# IF5A1, Eukaryotic translation initiation factor 5A, Salmo salar [B9EMV4]

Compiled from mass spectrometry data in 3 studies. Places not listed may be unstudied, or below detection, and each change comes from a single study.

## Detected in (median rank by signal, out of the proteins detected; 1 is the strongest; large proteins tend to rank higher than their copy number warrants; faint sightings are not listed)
• foodcrust | rank 91 of 190 (1 study)
• pituitary gland | rank 800 of 9400 (1 study)
• skin mucus | rank 320 of 860 (1 study)
• medulla oblongata | rank 1600 of 9100 (1 study)
• telencephalon | rank 1700 of 9700 (1 study)
• optic tectum | rank 2000 of 9400 (1 study)
• cerebellum | rank 2200 of 9300 (1 study)